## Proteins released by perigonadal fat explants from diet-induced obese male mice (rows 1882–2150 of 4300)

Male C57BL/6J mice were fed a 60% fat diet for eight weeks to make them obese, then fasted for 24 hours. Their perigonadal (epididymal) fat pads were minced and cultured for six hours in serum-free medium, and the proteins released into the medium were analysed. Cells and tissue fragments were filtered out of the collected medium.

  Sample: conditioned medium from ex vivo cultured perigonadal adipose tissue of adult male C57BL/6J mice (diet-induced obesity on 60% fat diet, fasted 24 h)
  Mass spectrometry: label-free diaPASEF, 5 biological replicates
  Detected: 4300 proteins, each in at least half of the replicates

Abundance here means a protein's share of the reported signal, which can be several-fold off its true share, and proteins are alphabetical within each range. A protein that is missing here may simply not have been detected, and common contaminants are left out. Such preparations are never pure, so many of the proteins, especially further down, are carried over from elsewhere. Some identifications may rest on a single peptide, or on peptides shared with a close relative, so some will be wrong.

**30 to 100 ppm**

| gene | accession | protein name | usual location |
| --- | --- | --- | --- |
| Acap2 | Q6ZQK5 | Arf-GAP with coiled-coil, ANK repeat and PH domain-containing protein 2 | endosome membrane and cell membrane |
| Acin1 | Q9JIX8 | Apoptotic chromatin condensation inducer in the nucleus | nucleus and nucleoplasm |
| Adi1 | Q99JT9 | Acireductone dioxygenase | cytoplasm and nucleus |
| Akap13 | E9Q394 | A-kinase anchor protein 13 | cytoplasm and cytosol |
| Aldh1a2 | Q62148 | Retinal dehydrogenase 2 | cytoplasm |
| Anks1a | P59672 | Ankyrin repeat and SAM domain-containing protein 1A | cytoplasm and cell projection |
| Arf5 | P84084 | ADP-ribosylation factor 5 | Golgi and cytoplasm |
| Arfgap3 | Q9D8S3 | ADP-ribosylation factor GTPase-activating protein 3 | cytoplasm and Golgi |
| Arhgef7 | Q9ES28 | Rho guanine nucleotide exchange factor 7 | cell junction and focal adhesion |
| Arih1 | Q9Z1K5 | E3 ubiquitin-protein ligase ARIH1 | cytoplasm and nucleus |
| Arl6ip1 | Q9JKW0 | ADP-ribosylation factor-like protein 6-interacting protein 1 | endomembrane system and endoplasmic reticulum |
| Arl8a | Q8VEH3 | ADP-ribosylation factor-like protein 8A | late endosome membrane and lysosome |
| Armc1 | Q9D7A8 | Armadillo repeat-containing protein 1 | cytoplasm and mitochondrion |
| Arpc1a | Q9R0Q6 | Actin-related protein 2/3 complex subunit 1A | cytoplasm and cytoskeleton |
| Arpc5l | Q9D898 | Actin-related protein 2/3 complex subunit 5-like protein | cytoplasm and cytoskeleton |
| Arpin | Q9D0A3 | Arpin | cell projection and lamellipodium |
| Arpp19 | P56212 | cAMP-regulated phosphoprotein 19 | cytoplasm |
| Atg16l1 | Q8C0J2 | Autophagy-related protein 16-1 | cytoplasm and preautophagosomal structure membrane |
| Atg4b | Q8BGE6 | Cysteine protease ATG4B | cytoplasm and cytosol |
| Atp5me | Q06185 | ATP synthase F(0) complex subunit e, mitochondrial | mitochondrion |
| Birc6 | O88738 | Dual E2 ubiquitin-conjugating enzyme/E3 ubiquitin-protein ligase BIRC6 | Golgi and endosome |
| Bnip2 | O54940 | BCL2/adenovirus E1B 19 kDa protein-interacting protein 2 | cytoplasm and perinuclear region |
| Bola3 | Q8CEI1 | BolA-like protein 3 | mitochondrion |
| Borcs5 | Q9D920 | BLOC-1-related complex subunit 5 | lysosome |
| Bpgm | P15327 | Bisphosphoglycerate mutase |  |
| Bzw2 | Q91VK1 | eIF5-mimic protein 1 | cytoplasm |
| Canx | P35564 | Calnexin | endoplasmic reticulum and mitochondrion |
| Cask | O70589 | Peripheral plasma membrane protein CASK | nucleus and cytoplasm |
| Cbr3 | Q8K354 | Carbonyl reductase [NADPH] 3 | cytoplasm |
| Cdc42ep1 | Q91W92 | Cdc42 effector protein 1 | endomembrane system and cytoplasm |
| Cdkn2c | Q60772 | Cyclin-dependent kinase 4 inhibitor C |  |
| Ciapin1 | Q8WTY4 | Anamorsin | cytoplasm and nucleus |
| Ckm | P07310 | Creatine kinase M-type | cytoplasm |
| Clns1a | Q61189 | Methylosome subunit pICln | cytoplasm and cytosol |
| Commd1 | Q8K4M5 | COMM domain-containing protein 1 | nucleus and cytoplasm |
| Commd2 | Q8BXC6 | COMM domain-containing protein 2 | cytoplasm |
| Commd4 | Q9CQ02 | COMM domain-containing protein 4 | cytoplasm and nucleus |
| Commd5 | Q8R395 | COMM domain-containing protein 5 | nucleus and cytoplasm |
| Copg2 | Q9QXK3 | Coatomer subunit gamma-2 | cytoplasm and cytosol |
| Copz2 | Q9JHH9 | Coatomer subunit zeta-2 | cytoplasm and cytosol |
| Creg1 | O88668 | Protein CREG1 | secreted |
| Csnk1d/Csnk1e | Q9DC28 | Casein kinase I isoform delta | cytoplasm and nucleus |
| Cul1 | Q9WTX6 | Cullin-1 |  |
| Cul2 | Q9D4H8 | Cullin-2 | nucleus |
| Cyct | P00015 | Cytochrome c, testis-specific | mitochondrion |
| Cyp20a1 | Q8BKE6 | Cytochrome P450 20A1 | membrane |
| Cyria | Q8BHZ0 | CYFIP-related Rac1 interactor A | membrane |
| Ddhd2 | Q80Y98 | Triacylglycerol hydrolase DDHD2 | cytoplasm and cytosol |
| Ddx19a | Q61655 | ATP-dependent RNA helicase DDX19A | cytoplasm and nucleus |
| Ddx3x | Q62167 | ATP-dependent RNA helicase DDX3X | cell membrane and nucleus |
| Ddx5 | Q61656 | Probable ATP-dependent RNA helicase DDX5 | nucleus and nucleolus |
| Dhrs4 | Q99LB2 | Dehydrogenase/reductase SDR family member 4 | peroxisome |
| Dhrs7b | Q99J47 | Dehydrogenase/reductase SDR family member 7B | endoplasmic reticulum |
| Dhx15 | O35286 | ATP-dependent RNA helicase DHX15 | nucleus and nucleolus |
| Dlgap4 | B1AZP2 | Disks large-associated protein 4 | membrane |
| Dmtn | Q9WV69 | Dematin | cytoplasm and cytosol |
| Dpep2 | Q8C255 | Dipeptidase 2 | membrane |
| Dpp9 | Q8BVG4 | Dipeptidyl peptidase 9 | cytoplasm and cytosol |
| Dpt | Q9QZZ6 | Dermatopontin | secreted and extracellular space |
| Dtd2 | Q8BHA3 | D-aminoacyl-tRNA deacylase 2 | cytoplasm |
| Ehd4 | Q9EQP2 | EH domain-containing protein 4 | early endosome membrane and recycling endosome membrane |
| Ehhadh | Q9DBM2 | Peroxisomal bifunctional enzyme | peroxisome |
| Eif2b2 | Q99LD9 | Translation initiation factor eIF2B subunit beta | cytoplasm and cytosol |
| Eif4a3 | Q91VC3 | Eukaryotic initiation factor 4A-III | nucleus and cytoplasm |
| Elmo2 | Q8BHL5 | Engulfment and cell motility protein 2 | cytoplasm and cytosol |
| Eny2 | Q9JIX0 | Transcription and mRNA export factor ENY2 | nucleus and nucleoplasm |
| Ephb2 | P54763 | Ephrin type-B receptor 2 | cell membrane and cell projection |
| Erap1 | Q9EQH2 | Endoplasmic reticulum aminopeptidase 1 | endoplasmic reticulum |
| Exosc6 | Q8BTW3 | Exosome complex component MTR3 | cytoplasm and nucleus |
| Fbp1 | Q9QXD6 | Fructose-1,6-bisphosphatase 1 |  |
| Fbxo6 | Q9QZN4 | F-box only protein 6 | cytoplasm |
| Fez2 | Q6TYB5 | Fasciculation and elongation protein zeta-2 |  |
| Fgf1 | P61148 | Fibroblast growth factor 1 | secreted and cytoplasm |
| Fkbp2 | P45878 | Peptidyl-prolyl cis-trans isomerase FKBP2 | endoplasmic reticulum |
| Flii | Q9JJ28 | Protein flightless-1 homolog | nucleus and cytoplasm |
| Fntb | Q8K2I1 | Protein farnesyltransferase subunit beta |  |
| Fxr2 | Q9WVR4 | RNA-binding protein FXR2 | cytoplasm and cytoplasmic ribonucleoprotein granule |
| Galk1 | Q9R0N0 | Galactokinase |  |
| Galns | Q571E4 | N-acetylgalactosamine-6-sulfatase | lysosome |
| Ggact | Q923B0 | Gamma-glutamylaminecyclotransferase |  |
| Gmps | Q3THK7 | GMP synthase [glutamine-hydrolyzing] | cytoplasm and cytosol |
| Gna13 | P27601 | Guanine nucleotide-binding protein subunit alpha-13 | membrane and melanosome |
| Gnpnat1 | Q9JK38 | Glucosamine 6-phosphate N-acetyltransferase | Golgi and endosome membrane |
| Golga2 | Q921M4 | Golgin subfamily A member 2 | Golgi and endoplasmic reticulum |
| Golt1b | Q9CR60 | Vesicle transport protein GOT1B | Golgi |
| Gpld1 | O70362 | Phosphatidylinositol-glycan-specific phospholipase D | secreted |
| Grpel1 | Q99LP6 | GrpE protein homolog 1, mitochondrial | mitochondrion |
| Gsk3b | Q9WV60 | Glycogen synthase kinase-3 beta | cytoplasm and nucleus |
| Guk1 | Q64520 | Guanylate kinase | photoreceptor inner segment and cytoplasm |
| H1-0 | P10922 | Histone H1.0 | nucleus and chromosome |
| H1-3 | P43277 | Histone H1.3 | nucleus and chromosome |
| Heatr3 | Q8BQM4 | HEAT repeat-containing protein 3 |  |
| Herc4 | Q6PAV2 | Probable E3 ubiquitin-protein ligase HERC4 | cytoplasm and cytosol |
| Hexb | P20060 | Beta-hexosaminidase subunit beta | lysosome and cytoplasmic vesicle |
| Hgs | Q99LI8 | Hepatocyte growth factor-regulated tyrosine kinase substrate | cytoplasm and early endosome membrane |
| Hint2 | Q9D0S9 | Adenosine 5'-monophosphoramidase HINT2 | mitochondrion |
| Hnrnpl | Q8R081 | Heterogeneous nuclear ribonucleoprotein L | nucleus and nucleoplasm |
| Hp1bp3 | Q3TEA8 | Heterochromatin protein 1-binding protein 3 | nucleus and chromosome |
| Hsd17b8 | P50171 | (3R)-3-hydroxyacyl-CoA dehydrogenase | mitochondrion |
| Hsdl2 | Q2TPA8 | Hydroxysteroid dehydrogenase-like protein 2 | peroxisome and mitochondrion |
| Iars2 | Q8BIJ6 | Isoleucine--tRNA ligase, mitochondrial | mitochondrion |
| Icam1 | P13597 | Intercellular adhesion molecule 1 | membrane |
| Idh3g | P70404 | Isocitrate dehydrogenase [NAD] subunit gamma 1, mitochondrial | mitochondrion |
| Idnk | Q8R0J8 | Probable gluconokinase |  |
| Ifi211 | P0DOV1 | Interferon-activable protein 211 | nucleus |
| Igfbp4 | P47879 | Insulin-like growth factor-binding protein 4 | secreted |
| Inhba | Q04998 | Inhibin beta A chain | secreted |
| Irf3 | P70671 | Interferon regulatory factor 3 | cytoplasm and nucleus |
| Isca2 | Q9DCB8 | Iron-sulfur cluster assembly 2 homolog, mitochondrial | mitochondrion |
| Iscu | Q9D7P6 | Iron-sulfur cluster assembly enzyme ISCU | mitochondrion |
| Isoc2b | Q9DCC7 | Isochorismatase domain-containing protein 2B | cytoplasm and nucleus |
| Ist1 | Q9CX00 | IST1 homolog | cytoplasmic vesicle and cytoplasm |
| Kank2 | Q8BX02 | KN motif and ankyrin repeat domain-containing protein 2 | cytoplasm and mitochondrion |
| Khsrp | Q3U0V1 | Far upstream element-binding protein 2 | nucleus and cytoplasm |
| Klhdc4 | Q921I2 | Kelch domain-containing protein 4 |  |
| Kpna6 | O35345 | Importin subunit alpha-7 | cytoplasm |
| Lhpp | Q9D7I5 | Phospholysine phosphohistidine inorganic pyrophosphate phosphatase | cytoplasm and nucleus |
| Lifr | P42703 | Leukemia inhibitory factor receptor | cell membrane and secreted |
| Lima1 | Q9ERG0 | LIM domain and actin-binding protein 1 | cytoplasm and cell junction |
| Lipa | Q9Z0M5 | Lysosomal acid lipase/cholesteryl ester hydrolase | lysosome |
| Lnpk | Q7TQ95 | Endoplasmic reticulum junction formation protein lunapark | endoplasmic reticulum |
| Lonp1 | Q8CGK3 | Lon protease homolog, mitochondrial | mitochondrion |
| Lrrfip1 | Q3UZ39 | Leucine-rich repeat flightless-interacting protein 1 | nucleus and cytoplasm |
| Lsm1 | Q8VC85 | U6 snRNA-associated Sm-like protein LSm1 | cytoplasm and p-body |
| Lsm8 | Q6ZWM4 | U6 snRNA-associated Sm-like protein LSm8 | nucleus |
| Mapre3 | Q6PER3 | Microtubule-associated protein RP/EB family member 3 | cytoplasm and cytoskeleton |
| Mavs | Q8VCF0 | Mitochondrial antiviral-signaling protein | mitochondrion and peroxisome |
| Mccc1 | Q99MR8 | Methylcrotonoyl-CoA carboxylase subunit alpha, mitochondrial | mitochondrion |
| Mien1 | Q9CQ86 | Migration and invasion enhancer 1 | cytoplasm and cytosol |
| Mindy1 | Q76LS9 | Ubiquitin carboxyl-terminal hydrolase MINDY-1 |  |
| Mob4 | Q6PEB6 | MOB-like protein phocein | cytoplasm and perinuclear region |
| Mpdz | Q8VBX6 | Multiple PDZ domain protein | cell membrane and apical cell membrane |
| Mrpl12 | Q9DB15 | Large ribosomal subunit protein bL12m | mitochondrion |
| Mtmr9 | Q9Z2D0 | Myotubularin-related protein 9 | cytoplasm and cell projection |
| Mtus1 | Q5HZI1 | Microtubule-associated tumor suppressor 1 homolog | mitochondrion and Golgi |
| Mvd | Q99JF5 | Diphosphomevalonate decarboxylase | cytoplasm |
| Myof | Q69ZN7 | Myoferlin | cell membrane and nucleus |
| Naa15 | Q80UM3 | N-alpha-acetyltransferase 15, NatA auxiliary subunit | cytoplasm and nucleus |
| Naa25 | Q8BWZ3 | N-alpha-acetyltransferase 25, NatB auxiliary subunit | cytoplasm |
| Naa50 | Q6PGB6 | N-alpha-acetyltransferase 50 | cytoplasm and nucleus |
| Ndrg3 | Q9QYF9 | Protein NDRG3 |  |
| Nectin4 | Q8R007 | Nectin-4 | cell membrane and cell junction |
| Nedd4l | Q8CFI0 | E3 ubiquitin-protein ligase NEDD4-like | cytoplasm and Golgi |
| Nt5dc1 | Q8C5P5 | 5'-nucleotidase domain-containing protein 1 |  |
| Ntrk2 | P15209 | BDNF/NT-3 growth factors receptor | cell membrane and endosome membrane |
| Nubp1 | Q9R060 | Cytosolic Fe-S cluster assembly factor NUBP1 | cytoplasm and nucleus |
| Nudt21 | Q9CQF3 | Cleavage and polyadenylation specificity factor subunit 5 | nucleus and cytoplasm |
| Olfm1 | O88998 | Noelin | secreted and synapse |
| Orm2 | P07361 | Alpha-1-acid glycoprotein 2 | secreted |
| Otud6b | Q8K2H2 | Deubiquitinase OTUD6B |  |
| Pam | P97467 | Peptidyl-glycine alpha-amidating monooxygenase | cytoplasmic vesicle and secretory vesicle membrane |
| Papss2 | O88428 | Bifunctional 3'-phosphoadenosine 5'-phosphosulfate synthase 2 |  |
| Pcbd2 | Q9CZL5 | Pterin-4-alpha-carbinolamine dehydratase 2 |  |
| Pcna | P17918 | Proliferating cell nuclear antigen | nucleus |
| Pcnp | Q6P8I4 | PEST proteolytic signal-containing nuclear protein | nucleus |
| Pctp | P53808 | Phosphatidylcholine transfer protein | cytoplasm |
| Pdap1 | Q3UHX2 | 28 kDa heat- and acid-stable phosphoprotein |  |
| Phldb1 | Q6PDH0 | Pleckstrin homology-like domain family B member 1 |  |
| Pitrm1 | Q8K411 | Presequence protease, mitochondrial | mitochondrion |
| Plbd1 | Q8VCI0 | Phospholipase B-like 1 | lysosome |
| Pon3 | Q62087 | Serum paraoxonase/lactonase 3 | secreted and extracellular space |
| Ppp1cc | P63087 | Serine/threonine-protein phosphatase PP1-gamma catalytic subunit | cytoplasm and nucleus |
| Ppp1r12a | Q9DBR7 | Protein phosphatase 1 regulatory subunit 12A | cytoplasm and cytoskeleton |
| Ppp1r12c | Q3UMT1 | Protein phosphatase 1 regulatory subunit 12C | cytoplasm and cytoskeleton |
| Ppp1r9b | Q6R891 | Neurabin-2 | cytoplasm and cytoskeleton |
| Ppp3r1 | Q63810 | Calcineurin subunit B type 1 | cytoplasm and cytosol |
| Ppp6r3 | Q922D4 | Serine/threonine-protein phosphatase 6 regulatory subunit 3 | cytoplasm and nucleus |
| Prkag1 | O54950 | 5'-AMP-activated protein kinase subunit gamma-1 |  |
| Prkcd | P28867 | Protein kinase C delta type | cytoplasm and perinuclear region |
| Proc | P33587 | Vitamin K-dependent protein C | secreted and Golgi |
| Pros1 | Q08761 | Vitamin K-dependent protein S | secreted |
| Prrc1 | Q3UPH1 | Protein PRRC1 | Golgi and cytoplasm |
| Psmd10 | Q9Z2X2 | 26S proteasome non-ATPase regulatory subunit 10 | cytoplasm and nucleus |
| Psmf1 | Q8BHL8 | Proteasome inhibitor PI31 subunit | cytoplasm and endoplasmic reticulum |
| Ptgds | O09114 | Prostaglandin-H2 D-isomerase | rough endoplasmic reticulum and nucleus |
| Ptgr3 | Q8BGC4 | Prostaglandin reductase-3 | peroxisome |
| Pycr3 | Q9DCC4 | Pyrroline-5-carboxylate reductase 3 | cytoplasm |
| Rab22a | P35285 | Ras-related protein Rab-22A | endosome membrane and cell membrane |
| Rab35 | Q6PHN9 | Ras-related protein Rab-35 | cell membrane and membrane |
| Rabep1 | O35551 | Rab GTPase-binding effector protein 1 | cytoplasm and early endosome |
| Rabep2 | Q91WG2 | Rab GTPase-binding effector protein 2 | cytoplasm and early endosome |
| Rabgap1 | A2AWA9 | Rab GTPase-activating protein 1 | cytoplasm and cytosol |
| Rala | P63321 | Ras-related protein Ral-A | cell membrane and cleavage furrow |
| Ralb | Q9JIW9 | Ras-related protein Ral-B | cell membrane and midbody |
| Raly | Q64012 | RNA-binding protein Raly | nucleus |
| Rasef | Q5RI75 | Ras and EF-hand domain-containing protein homolog | cytoplasm and perinuclear region |
| Rbm12 | Q8R4X3 | RNA-binding protein 12 | nucleus |
| Renbp | P82343 | N-acylglucosamine 2-epimerase |  |
| Ric8a | Q3TIR3 | Chaperone Ric-8A | cytoplasm and cell cortex |
| Rigi | Q6Q899 | Antiviral innate immune response receptor RIG-I | cytoplasm and cell projection |
| Rnf114 | Q9ET26 | E3 ubiquitin-protein ligase RNF114 | cytoplasm and nucleus |
| Rnf14 | Q9JI90 | E3 ubiquitin-protein ligase RNF14 | cytoplasm and nucleus |
| Rpl23a | P62751 | Large ribosomal subunit protein uL23 | cytoplasm and nucleus |
| Rpl36a | P83882 | Large ribosomal subunit protein eL42 | cytoplasm |
| Rpl8 | P62918 | Large ribosomal subunit protein uL2 | cytoplasm |
| Rps15 | P62843 | Small ribosomal subunit protein uS19 | cytoplasm |
| Rps17 | P63276 | Small ribosomal subunit protein eS17 | cytoplasm and nucleus |
| Rps23 | P62267 | Small ribosomal subunit protein uS12 | cytoplasm and cytosol |
| Rps29 | P62274 | Small ribosomal subunit protein uS14 | cytoplasm and cytosol |
| Rras2 | P62071 | Ras-related protein R-Ras2 | cell membrane and Golgi |
| Rrm2b | Q6PEE3 | Ribonucleoside-diphosphate reductase subunit M2 B | cytoplasm and nucleus |
| Sacm1l | Q9EP69 | Phosphatidylinositol-3-phosphatase SAC1 | endoplasmic reticulum and Golgi |
| Safb | D3YXK2 | Scaffold attachment factor B1 | nucleus |
| Sash3 | Q8K352 | SAM and SH3 domain-containing protein 3 |  |
| Scd1 | P13516 | Acyl-CoA desaturase 1 | endoplasmic reticulum and microsome membrane |
| Scly | Q9JLI6 | Selenocysteine lyase | cytoplasm and cytosol |
| Sdhaf4 | Q8BTE0 | Succinate dehydrogenase assembly factor 4, mitochondrial | mitochondrion |
| Sec24a | Q3U2P1 | Protein transport protein Sec24A | cytoplasmic vesicle and copii-coated vesicle membrane |
| Serpina3f | Q80X76 | Serine protease inhibitor A3F |  |
| Sf3a1 | Q8K4Z5 | Splicing factor 3A subunit 1 | nucleus |
| Sf3b3 | Q921M3 | Splicing factor 3B subunit 3 | nucleus |
| Sgcb | P82349 | Beta-sarcoglycan | cell membrane and sarcolemma |
| Sh3pxd2b | A2AAY5 | SH3 and PX domain-containing protein 2B | cytoplasm and cell projection |
| Sirt2 | Q8VDQ8 | NAD-dependent protein deacetylase sirtuin-2 | nucleus and cytoplasm |
| Skic8 | Q9ERF3 | Superkiller complex protein 8 | nucleus and cytoplasm |
| Slc66a3 | Q8C6U2 | Solute carrier family 66 member 3 | membrane |
| Smpdl3a | P70158 | Cyclic GMP-AMP phosphodiesterase SMPDL3A | secreted |
| Smyd5 | Q3TYX3 | Protein-lysine N-trimethyltransferase SMYD5 | cytoplasm |
| Snap29 | Q9ERB0 | Synaptosomal-associated protein 29 | cytoplasm and Golgi |
| Sntb2 | Q61235 | Beta-2-syntrophin | membrane and cytoplasmic vesicle |
| Snu13 | Q9D0T1 | NHP2-like protein 1 | nucleus and nucleolus |
| Spp2 | Q8K1I3 | Secreted phosphoprotein 24 | secreted |
| Sqstm1 | Q64337 | Sequestosome-1 | cytoplasmic vesicle and autophagosome |
| Sra1 | Q80VJ2 | Steroid receptor RNA activator 1 | nucleus and cytoplasm |
| Srp9 | P49962 | Signal recognition particle 9 kDa protein | cytoplasm |
| Stam2 | O88811 | Signal transducing adapter molecule 2 | cytoplasm and early endosome membrane |
| Stard5 | Q9EPQ7 | StAR-related lipid transfer protein 5 |  |
| Stc1 | O55183 | Stanniocalcin-1 | secreted |
| Stk24 | Q99KH8 | Serine/threonine-protein kinase 24 | cytoplasm and nucleus |
| Stk3 | Q9JI10 | Serine/threonine-protein kinase 3 | cytoplasm and nucleus |
| Stk39 | Q9Z1W9 | STE20/SPS1-related proline-alanine-rich protein kinase | cytoplasm and nucleus |
| Stx4 | P70452 | Syntaxin-4 | cell membrane and cell projection |
| Stxbp1 | O08599 | Syntaxin-binding protein 1 | cytoplasm and cytosol |
| Stxbp2 | Q64324 | Syntaxin-binding protein 2 |  |
| Svil | Q8K4L3 | Supervillin | cell membrane and cytoplasm |
| Syne1 | Q6ZWR6 | Nesprin-1 | nucleus and cytoplasm |
| Tbcc | Q8VCN9 | Tubulin-specific chaperone C | cytoplasm |
| Tbce | Q8CIV8 | Tubulin-specific chaperone E | cytoplasm and cytoskeleton |
| Tcea1 | P10711 | Transcription elongation factor A protein 1 | nucleus |
| Tgfbr3 | O88393 | Transforming growth factor beta receptor type 3 | cell membrane and secreted |
| Thoc3 | Q8VE80 | THO complex subunit 3 | nucleus |
| Thtpa | Q8JZL3 | Thiamine-triphosphatase | cytoplasm |
| Tjp2 | Q9Z0U1 | Tight junction protein 2 | cell junction and adherens junction |
| Tmem33 | Q9CR67 | Transmembrane protein 33 | endoplasmic reticulum and melanosome |
| Tom1l2 | Q5SRX1 | TOM1-like protein 2 |  |
| Tppp | Q7TQD2 | Tubulin polymerization-promoting protein | Golgi and cytoplasm |
| Trim16 | Q99PP9 | Tripartite motif-containing protein 16 | cytoplasm |
| Trnt1 | Q8K1J6 | CCA tRNA nucleotidyltransferase 1, mitochondrial | mitochondrion and cytoplasm |
| Ttc1 | Q91Z38 | Tetratricopeptide repeat protein 1 |  |
| Txndc9 | Q9CQ79 | Thioredoxin domain-containing protein 9 | cytoplasm and nucleus |
| Ube2b | P63147 | Ubiquitin-conjugating enzyme E2 B | cell membrane and nucleus |
| Ube2j1 | Q9JJZ4 | Ubiquitin-conjugating enzyme E2 J1 | endoplasmic reticulum |
| Ube4a | E9Q735 | Ubiquitin conjugation factor E4 A | cytoplasm |
| Ufc1 | Q9CR09 | Ubiquitin-fold modifier-conjugating enzyme 1 |  |
| Ugdh | O70475 | UDP-glucose 6-dehydrogenase |  |
| Unc119 | Q9Z2R6 | Protein unc-119 homolog A | cytoplasm and cytoskeleton |
| Uqcrfs1 | Q9CR68 | Cytochrome b-c1 complex subunit Rieske, mitochondrial | mitochondrion |
| Uqcrh | P99028 | Cytochrome b-c1 complex subunit 6, mitochondrial | mitochondrion |
| Uros | P51163 | Uroporphyrinogen-III synthase | cytoplasm and cytosol |
| Usp7 | Q6A4J8 | Ubiquitin carboxyl-terminal hydrolase 7 | nucleus and cytoplasm |
| Vasp | P70460 | Vasodilator-stimulated phosphoprotein | cytoplasm and cytoskeleton |
| Vbp1 | P61759 | Prefoldin subunit 3 | cytoplasm and nucleus |
| Vps11 | Q91W86 | Vacuolar protein sorting-associated protein 11 homolog | late endosome membrane and lysosome |
| Vps28 | Q9D1C8 | Vacuolar protein sorting-associated protein 28 homolog | cell membrane and late endosome membrane |
| Vps33a | Q9D2N9 | Vacuolar protein sorting-associated protein 33A | cytoplasmic vesicle and late endosome membrane |
| Vta1 | Q9CR26 | Vacuolar protein sorting-associated protein VTA1 homolog | cytoplasm and endosome membrane |
| Vtn | P29788 | Vitronectin | secreted and extracellular space |
| Wfs1 | P56695 | Wolframin | endoplasmic reticulum and cytoplasmic vesicle |
| Znrd2 | P56873 | Protein ZNRD2 | cytoplasm |